# ACAD8 (Acyl-CoA dehydrogenase family member 8) in Macaca fascicularis

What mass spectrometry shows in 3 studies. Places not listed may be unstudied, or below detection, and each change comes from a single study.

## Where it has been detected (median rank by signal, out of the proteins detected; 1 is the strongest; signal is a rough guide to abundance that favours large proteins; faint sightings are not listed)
- sperm	rank 780 of 1500 (1 study)
- liver	rank 2000 of 4300 (1 study)

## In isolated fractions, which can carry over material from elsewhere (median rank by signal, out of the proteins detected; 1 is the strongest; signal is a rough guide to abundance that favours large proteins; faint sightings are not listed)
- cerebral cortex, synaptosomes	rank 880 of 7900 (1 study)